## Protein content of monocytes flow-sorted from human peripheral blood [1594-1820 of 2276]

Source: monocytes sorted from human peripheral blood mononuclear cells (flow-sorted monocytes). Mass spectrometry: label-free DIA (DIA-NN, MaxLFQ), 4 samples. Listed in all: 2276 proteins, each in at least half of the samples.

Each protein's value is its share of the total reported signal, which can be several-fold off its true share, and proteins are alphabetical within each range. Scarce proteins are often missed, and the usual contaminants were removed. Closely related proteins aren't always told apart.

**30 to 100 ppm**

| symbol | name |
| --- | --- |
| A2ML1 | Alpha-2-macroglobulin-like protein 1 |
| ABCE1 | ATP-binding cassette sub-family E member 1 |
| ABHD10 | Palmitoyl-protein thioesterase ABHD10, mitochondrial |
| ACOT7 | Cytosolic acyl coenzyme A thioester hydrolase |
| ACSF3 | Malonate--CoA ligase ACSF3, mitochondrial |
| ADGRE5 | Adhesion G protein-coupled receptor E5 |
| ADK | Adenosine kinase |
| ADPRS | ADP-ribosylhydrolase ARH3 |
| AHCYL1/AHCYL2 | S-adenosylhomocysteine hydrolase-like protein 1 |
| AMY2A | Pancreatic alpha-amylase |
| AP3D1 | AP-3 complex subunit delta-1 |
| APAF1 | Apoptotic protease-activating factor 1 |
| APOL2 | Apolipoprotein L2 |
| ARFGAP2 | ADP-ribosylation factor GTPase-activating protein 2 |
| ARFIP1 | Arfaptin-1 |
| ASL | Argininosuccinate lyase |
| ASPSCR1 | Tether containing UBX domain for GLUT4 |
| ATP13A1 | Endoplasmic reticulum transmembrane helix translocase |
| ATXN10 | Ataxin-10 |
| BCL2L13 | Bcl-2-like protein 13 |
| BOD1L1 | Biorientation of chromosomes in cell division protein 1-like 1 |
| BZW2 | eIF5-mimic protein 1 |
| C11orf54 | Ester hydrolase C11orf54 |
| CALU | Calumenin |
| CAMK2G | Calcium/calmodulin-dependent protein kinase type II subunit gamma |
| CCAR1 | Cell division cycle and apoptosis regulator protein 1 |
| CCDC124 | Coiled-coil domain-containing protein 124 |
| CCS | Copper chaperone for superoxide dismutase |
| CD300A | CMRF35-like molecule 8 |
| CDKN2AIP | CDKN2A-interacting protein |
| CLPB | Mitochondrial disaggregase |
| CPNE2 | Copine-2 |
| CRKL | Crk-like protein |
| CRYZ | Quinone oxidoreductase |
| CSTF2 | Cleavage stimulation factor subunit 2 |
| CSTF3 | Cleavage stimulation factor subunit 3 |
| CTBP2 | C-terminal-binding protein 2 |
| CTBS | Di-N-acetylchitobiase |
| CUL4B | Cullin-4B |
| CYB5R1 | NADH-cytochrome b5 reductase 1 |
| CYRIA | CYFIP-related Rac1 interactor A |
| CZIB | CXXC motif containing zinc binding protein |
| DDX46 | Probable ATP-dependent RNA helicase DDX46 |
| DDX6 | Probable ATP-dependent RNA helicase DDX6 |
| DIAPH2 | Protein diaphanous homolog 2 |
| DNAJC13 | DnaJ homolog subfamily C member 13 |
| DOCK11 | Dedicator of cytokinesis protein 11 |
| DPM1 | Dolichol-phosphate mannosyltransferase subunit 1 |
| DUSP3 | Dual specificity protein phosphatase 3 |
| ECI1 | Enoyl-CoA delta isomerase 1, mitochondrial |
| ECPAS | Proteasome adapter and scaffold protein ECM29 |
| EDC4 | Enhancer of mRNA-decapping protein 4 |
| EEA1 | Early endosome antigen 1 |
| EEFSEC | Selenocysteine-specific elongation factor |
| ELOB | Elongin-B |
| ELOC | Elongin-C |
| EPS15 | Epidermal growth factor receptor substrate 15 |
| EXOSC2 | Exosome complex component RRP4 |
| FGD2 | FYVE, RhoGEF and PH domain-containing protein 2 |
| G3BP2 | Ras GTPase-activating protein-binding protein 2 |
| GAK | Cyclin-G-associated kinase |
| GALM | Galactose mutarotase |
| GALNT7 | N-acetylgalactosaminyltransferase 7 |
| GBP1 | Guanylate-binding protein 1 |
| GCN1 | Stalled ribosome sensor GCN1 |
| GLO1 | Lactoylglutathione lyase |
| GMDS | GDP-mannose 4,6 dehydratase |
| GNAS | Guanine nucleotide-binding protein G(s) subunit alpha isoforms XLas |
| HAL | Histidine ammonia-lyase |
| HGS | Hepatocyte growth factor-regulated tyrosine kinase substrate |
| HNRNPH2 | Heterogeneous nuclear ribonucleoprotein H2 |
| IARS1 | Isoleucine--tRNA ligase, cytoplasmic |
| IFI35 | Interferon-induced 35 kDa protein |
| IGF2BP2 | Insulin-like growth factor 2 mRNA-binding protein 2 |
| IL1RN | Interleukin-1 receptor antagonist protein |
| IMPDH1 | Inosine-5'-monophosphate dehydrogenase 1 |
| IPO5 | Importin-5 |
| ITGB1 | Integrin beta-1 |
| KBTBD11 | Kelch repeat and BTB domain-containing protein 11 |
| KIAA0513 | Uncharacterized protein KIAA0513 |
| KTN1 | Kinectin |
| LIMD2 | LIM domain-containing protein 2 |
| LNPEP | Leucyl-cystinyl aminopeptidase |
| MAP2K2 | Dual specificity mitogen-activated protein kinase kinase 2 |
| MAP3K2 | Mitogen-activated protein kinase kinase kinase 2 |
| MARK2 | Serine/threonine-protein kinase MARK2 |
| MCM4 | DNA replication licensing factor MCM4 |
| MCM5 | DNA replication licensing factor MCM5 |
| MGAT1 | Alpha-1,3-mannosyl-glycoprotein 2-beta-N-acetylglucosaminyltransferase |
| MTCH2 | Mitochondrial carrier homolog 2 |
| MYH10 | Myosin-10 |
| MYO5A | Unconventional myosin-Va |
| MYO9B | Unconventional myosin-IXb |
| NAA50 | N-alpha-acetyltransferase 50 |
| NAE1 | NEDD8-activating enzyme E1 regulatory subunit |
| NCBP1 | Nuclear cap-binding protein subunit 1 |
| NCLN | BOS complex subunit NCLN |
| NDUFA9 | NADH dehydrogenase [ubiquinone] 1 alpha subcomplex subunit 9, mitochondrial |
| NDUFB5 | NADH dehydrogenase [ubiquinone] 1 beta subcomplex subunit 5, mitochondrial |
| NOMO3/NOMO1/NOMO2 | BOS complex subunit NOMO3 |
| NPEPL1 | Probable aminopeptidase NPEPL1 |
| NT5C1B | Cytosolic 5'-nucleotidase 1B |
| NUBP1 | Cytosolic Fe-S cluster assembly factor NUBP1 |
| NUP107 | Nuclear pore complex protein Nup107 |
| NUP54 | Nucleoporin p54 |
| PAK1 | Serine/threonine-protein kinase PAK 1 |
| PDIA5 | Protein disulfide-isomerase A5 |
| PDS5A | Sister chromatid cohesion protein PDS5 homolog A |
| PEF1 | Peflin |
| PFAS | Phosphoribosylformylglycinamidine synthase |
| PFKP | ATP-dependent 6-phosphofructokinase, platelet type |
| PGAM5 | Serine/threonine-protein phosphatase PGAM5, mitochondrial |
| PGRMC2 | Membrane-associated progesterone receptor component 2 |
| PLAA | Phospholipase A-2-activating protein |
| PMPCA | Mitochondrial-processing peptidase subunit alpha |
| PMPCB | Mitochondrial-processing peptidase subunit beta |
| POLD1 | DNA polymerase delta catalytic subunit |
| PPID | Peptidyl-prolyl cis-trans isomerase D |
| PPIH | Peptidyl-prolyl cis-trans isomerase H |
| PPP1R12A | Protein phosphatase 1 regulatory subunit 12A |
| PPP1R7 | Protein phosphatase 1 regulatory subunit 7 |
| PPP4C | Serine/threonine-protein phosphatase 4 catalytic subunit |
| PRPF3 | U4/U6 small nuclear ribonucleoprotein Prp3 |
| PRPF31 | U4/U6 small nuclear ribonucleoprotein Prp31 |
| PRPF4 | U4/U6 small nuclear ribonucleoprotein Prp4 |
| PRPS1 | Ribose-phosphate pyrophosphokinase 1 |
| PSMB5 | Proteasome subunit beta type-5 |
| PTBP3 | Polypyrimidine tract-binding protein 3 |
| PTPN1 | Tyrosine-protein phosphatase non-receptor type 1 |
| RAB21 | Ras-related protein Rab-21 |
| RAB31 | Ras-related protein Rab-31 |
| RAE1 | mRNA export factor RAE1 |
| RCN1 | Reticulocalbin-1 |
| RDX | Radixin |
| RHEB | GTP-binding protein Rheb |
| RMDN1 | Regulator of microtubule dynamics protein 1 |
| RNF213 | E3 ubiquitin-protein ligase RNF213 |
| RPIA | Ribose-5-phosphate isomerase |
| RPL24 | Large ribosomal subunit protein eL24 |
| RPRD1B | Regulation of nuclear pre-mRNA domain-containing protein 1B |
| RTRAF | RNA transcription, translation and transport factor protein |
| S100A14 | Protein S100-A14 |
| SCFD1 | Sec1 family domain-containing protein 1 |
| SEC11A | Signal peptidase complex catalytic subunit SEC11A |
| SEC23IP | SEC23-interacting protein |
| SELL | L-selectin |
| SEPTIN11 | Septin-11 |
| SERPINA12 | Serpin A12 |
| SERPINB7 | Serpin B7 |
| SGSH | N-sulphoglucosamine sulphohydrolase |
| SGTB | Small glutamine-rich tetratricopeptide repeat-containing protein beta |
| SKIC8 | Superkiller complex protein 8 |
| SLC25A12 | Electrogenic aspartate/glutamate antiporter SLC25A12, mitochondrial |
| SLC3A2 | Amino acid transporter heavy chain SLC3A2 |
| SMAP2 | Stromal membrane-associated protein 2 |
| SMARCA2 | SWI/SNF-related matrix-associated actin-dependent regulator of chromatin subfamily A member 2 |
| SP100 | Nuclear autoantigen Sp-100 |
| SPECC1 | Cytospin-B |
| SPTLC1 | Serine palmitoyltransferase 1 |
| SRPK2 | SRSF protein kinase 2 |
| SRPRA | Signal recognition particle receptor subunit alpha |
| SSRP1 | FACT complex subunit SSRP1 |
| STAT2 | Signal transducer and activator of transcription 2 |
| STX4 | Syntaxin-4 |
| STXBP3 | Syntaxin-binding protein 3 |
| SYTL1 | Synaptotagmin-like protein 1 |
| TBL1XR1 | F-box-like/WD repeat-containing protein TBL1XR1 |
| TBXAS1 | Thromboxane-A synthase |
| TGFB1 | Transforming growth factor beta-1 proprotein |
| THOC6 | THO complex subunit 6 |
| TMEM33 | Transmembrane protein 33 |
| TMTC3 | Protein O-mannosyl-transferase TMTC3 |
| TNFAIP8 | Tumor necrosis factor alpha-induced protein 8 |
| TRA2A | Transformer-2 protein homolog alpha |
| UBA3 | NEDD8-activating enzyme E1 catalytic subunit |
| UBA7 | Ubiquitin-like modifier-activating enzyme 7 |
| UBQLN1 | Ubiquilin-1 |
| UCHL3 | Ubiquitin carboxyl-terminal hydrolase isozyme L3 |
| UFD1 | Ubiquitin recognition factor in ER-associated degradation protein 1 |
| USP10 | Ubiquitin carboxyl-terminal hydrolase 10 |
| USP9X | Ubiquitin carboxyl-terminal hydrolase 9X |
| VAV1 | Proto-oncogene vav |
| VCPIP1 | Deubiquitinating protein VCPIP1 |
| VPS16 | Vacuolar protein sorting-associated protein 16 homolog |
| VPS26B | Vacuolar protein sorting-associated protein 26B |
| WASH6P | WAS protein family homolog 6 |
| WDR43 | WD repeat-containing protein 43 |
| WDR77 | Methylosome protein WDR77 |
| WDR91 | WD repeat-containing protein 91 |
| WTAP | Pre-mRNA-splicing regulator WTAP |
| XPO1 | Exportin-1 |
| XPO7 | Exportin-7 |
| YKT6 | Synaptobrevin homolog YKT6 |
| YLPM1 | YLP motif-containing protein 1 |
| YY1 | Transcriptional repressor protein YY1 |
| ZC3H14 | Zinc finger CCCH domain-containing protein 14 |

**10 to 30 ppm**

| gene name | name |
| --- | --- |
| AAK1 | AP2-associated protein kinase 1 |
| ALDH6A1 | Methylmalonate-semialdehyde/malonate-semialdehyde dehydrogenase [acylating], mitochondrial |
| APOL3 | Apolipoprotein L3 |
| CPT2 | Carnitine O-palmitoyltransferase 2, mitochondrial |
| CSDE1 | Cold shock domain-containing protein E1 |
| DARS2 | Aspartate--tRNA ligase, mitochondrial |
| DDAH1 | N(G),N(G)-dimethylarginine dimethylaminohydrolase 1 |
| DMAP1 | DNA methyltransferase 1-associated protein 1 |
| EIF4G2 | Eukaryotic translation initiation factor 4 gamma 2 |
| EPB41 | Protein 4.1 |
| FAU | Ubiquitin-like FUBI-ribosomal protein eS30 fusion protein |
| GBP2 | Guanylate-binding protein 2 |
| GLTP | Glycolipid transfer protein |
| IGBP1 | Immunoglobulin-binding protein 1 |
| LHPP | Phospholysine phosphohistidine inorganic pyrophosphate phosphatase |
| MEMO1 | Protein MEMO1 |
| MIEN1 | Migration and invasion enhancer 1 |
| NAIP | Baculoviral IAP repeat-containing protein 1 |
| NECAP2 | Adaptin ear-binding coat-associated protein 2 |
| NHSL2 | NHS-like protein 2 |
| NUDCD2 | NudC domain-containing protein 2 |
| NUP133 | Nuclear pore complex protein Nup133 |
| PABPC4 | Polyadenylate-binding protein 4 |
| PAPSS1 | Bifunctional 3'-phosphoadenosine 5'-phosphosulfate synthase 1 |
| PDE12 | 2',5'-phosphodiesterase 12 |
| PGRMC1 | Membrane-associated progesterone receptor component 1 |
| RAB24 | Ras-related protein Rab-24 |
| RER1 | Protein RER1 |
| SARS2 | Serine--tRNA ligase, mitochondrial |
| TECR | Very-long-chain enoyl-CoA reductase |
| TM9SF4 | Transmembrane 9 superfamily member 4 |